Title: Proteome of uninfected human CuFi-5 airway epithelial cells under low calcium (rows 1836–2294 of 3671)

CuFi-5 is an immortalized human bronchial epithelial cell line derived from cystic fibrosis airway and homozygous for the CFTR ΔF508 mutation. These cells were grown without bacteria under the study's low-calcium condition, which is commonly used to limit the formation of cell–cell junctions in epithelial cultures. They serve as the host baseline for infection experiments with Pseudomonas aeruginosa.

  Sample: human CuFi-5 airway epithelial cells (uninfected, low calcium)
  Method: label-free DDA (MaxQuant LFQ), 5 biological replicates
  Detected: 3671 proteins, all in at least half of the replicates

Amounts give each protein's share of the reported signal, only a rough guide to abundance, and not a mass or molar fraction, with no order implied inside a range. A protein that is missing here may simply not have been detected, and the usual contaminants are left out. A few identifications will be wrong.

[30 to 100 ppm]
  ABCC1
  ABCF1
  ABCF2
  ABHD11
  ACACA
  ACOX1
  ACP1
  ACP2
  ACSL1
  ADISSP
  ADSS2
  AGFG1
  AHCYL1
  AIMP2
  AKAP8
  ALDH4A1
  ALG2
  ANP32E
  ANXA11
  ANXA4
  AP1G1
  AP2A2
  AP3D1
  APEH
  APLP2
  APOL2
  APOO
  APRT
  AQR
  ARFGAP1
  ARHGDIB
  ASAH1
  ATL2
  ATP2C1
  ATP6V1F
  ATP6V1H
  AUP1
  B4GALT1
  BAG2
  BCCIP
  BET1
  BTF3L4
  BUD31
  BYSL
  C3
  C8orf82
  CAD
  CCDC137
  CD276
  CDH1
  CDH3
  CDK11B/CDK11A
  CDK5RAP3
  CHCHD4
  CHMP4B
  CLNS1A
  CLPTM1L
  CLTA
  CMC1
  CNOT1
  CNPY3
  COA7
  COL1A1
  COPS2
  COPS4
  COPS5
  COPS6
  COPS8
  CORO1A
  CPNE1
  CPNE3
  CPSF2
  CPSF4
  CPSF7
  CPT2
  CSNK2A2
  CTBP2
  CUTA
  CYFIP1
  CYGB
  CYP20A1
  DCBLD2
  DDX19B/DDX19A
  DDX42
  DDX52
  DDX54
  DEGS1
  DHRS7B
  DIDO1
  DIMT1
  DIS3
  DNAJC7
  DNM1L
  DNM2
  DNMT1
  DST
  DUSP23
  DYNC1LI1
  DYNC1LI2
  EDC4
  EDF1
  EEF1E1
  EHD4
  EIF2AK2
  EIF5
  ELOVL1
  EMC8
  ENO2
  EOGT
  EPPK1
  ERGIC2
  ERMP1
  EXOSC1
  EXOSC7
  EXOSC8
  EXOSC9
  FASTKD2
  FASTKD5
  FBLIM1
  FECH
  FERMT1
  FGF2
  FHL1
  FKBP11
  FLII
  FLOT1
  FLOT2
  FNDC3B
  FSTL1
  FTL
  GADD45GIP1
  GALNT1
  GALNT7
  GATAD2B
  GATC
  GCDH
  GDI1
  GEMIN5
  GFPT1
  GJA1
  GLA
  GNAI1
  GNPDA1
  GOLT1B
  GPAA1
  GPS1
  GRWD1
  GTF3C3
  H0YC42, Tumor protein D52
  HARS2
  HAT1
  HMGCL
  HMOX1
  HPRT1
  HTATIP2
  HUWE1
  IDH3G
  IFIT1
  ILK
  IMUP
  INA
  INTS3
  IRF2BP2
  ISCU
  ITGB5
  ITPR2
  IVD
  KDM1A
  KIF20A
  KRR1
  LAMA5
  LARS2
  LCLAT1
  LIN7C
  LLPH
  LMF2
  LMO7
  LOX
  LPCAT2
  LRRC40
  LRRC8A
  LRRC8C
  LSG1
  LSM3
  LSM4
  LUC7L2
  LUC7L3
  LYPLA1
  LYPLA2
  MACROH2A2
  MAD1L1
  MAFF
  MAIP1
  MAK16
  MAP2K2
  MAPK1
  MDN1
  MECP2
  MFGE8
  MIPEP
  MISP
  MMUT
  MPST
  MRPL13
  MRPL17
  MRPL22
  MRPL27
  MRPL30
  MRPL32
  MRPL33
  MRPL34
  MRPL48
  MRPL52
  MRPL53
  MRPL54
  MRPL55
  MRPS10
  MRPS18A
  MRPS18C
  MRPS21
  MRPS24
  MRPS26
  MRPS28
  MRPS5
  MT-ND1
  MTPAP
  MYCBP
  MYO1D
  NAA50
  NADK2
  NAGA
  NAXE
  NBAS
  NBN
  NCKAP1
  NDUFAF4
  NDUFB6
  NDUFB7
  NDUFB8
  NENF
  NIPSNAP3A
  NIT2
  NLN
  NNMT
  NOL10
  NOP14
  NPEPPS
  NPLOC4
  NSA2
  NUDT5
  NUP107
  NUP188
  NUP214
  NUP37
  NUP58
  NUP85
  OSBPL8
  PAK1IP1
  PAK2
  PANX1
  PARD3
  PCYOX1L
  PDCD5
  PDHX
  PDIA5
  PDLIM4
  PDP1
  PEX3
  PGLS
  PI4K2A
  PIGK
  PIGT
  PLAA
  PLAUR
  PLBD2
  PLSCR1
  PNO1
  POGLUT3
  POGZ
  POLR1A
  POLR1C
  POLR1E
  POLR2C
  POLR2L
  POM121C
  PPAN
  PPIH
  PPM1G
  PPP1CC
  PPP4C
  PQBP1
  PRCP
  PREP
  PRORP
  PRPF31
  PRPS1
  PRRC1
  PSMD5
  PTBP3
  PTDSS1
  PTGR1
  PURA
  QKI
  RAB3A
  RAB5A
  RAB5B
  RALB
  RAP1GDS1
  RAP2C
  RAVER1
  RBM10
  RBM15
  RBM19
  RDX
  RETREG3
  RFC1
  RFC3
  RFC5
  RFT1
  RPA2
  RPA3
  RPS4Y1
  RRM1
  RRM2
  RRP15
  RRP7A
  RRP8
  S100A13
  SAMHD1
  SAR1B
  SARS1
  SARS2
  SBDS
  SCAMP2
  SCCPDH
  SCRIB
  SDF2
  SDF4
  SEC23A
  SEC23B
  SEC24C
  SEC31A
  SEC62
  SENP3
  SEPTIN10
  SERINC1
  SGTA
  SIRPA/SIRPB1
  SKIC8
  SLC25A22
  SLC25A4
  SLC26A2
  SLC27A4
  SLC38A1
  SLC4A7
  SLC7A1
  SMARCB1
  SMARCC2
  SMARCD2
  SMARCE1
  SMC2
  SMC4
  SMN1
  SMPD4
  SMS
  SNX2
  SNX3
  SOAT1
  SORD
  SP100
  SPATS2L
  SPINT1
  SPINT2
  SPTLC1
  SPTLC2
  SRI
  SRP19
  SRP72
  STAG2
  STAT3
  STIM1
  STK24
  STX4
  SUGP2
  SUN1
  SUN2
  SVIL
  SYNJ2BP
  TAP1
  TAP2
  TARS2
  TASOR
  TBCB
  TCEA1
  TEX264
  TFPI2
  TGM2
  THOC2
  THOC3
  THOC6
  THUMPD1
  TIMM8A
  TIMM8B
  TIMMDC1
  TJP1
  TM9SF1
  TMED1
  TMED4
  TMEM30A
  TMEM40
  TMEM87A
  TMF1
  TMTC3
  TNIP1
  TOMM34
  TP63
  TPM1
  TRAM1
  TRIP6
  TRMT112
  TRMT6
  TTLL12
  TUSC3
  TYMP
  UAP1
  UBE2G2
  UBXN1
  UBXN4
  UCHL3
  UCHL5
  UFSP2
  UMPS
  UQCC1
  URB1
  USP9X
  UTP20
  UTP3
  UTP6
  VCAN
  VIRMA
  VMA21
  VPS29
  VPS4B
  WDR33
  WDR46
  WDR74
  WDR77
  WTAP
  XAB2
  YES1
  YIF1A
  YIF1B
  YIPF3
  YKT6
  ZC3H11A
  ZC3H18
  ZC3HC1
  ZFPL1
  ZW10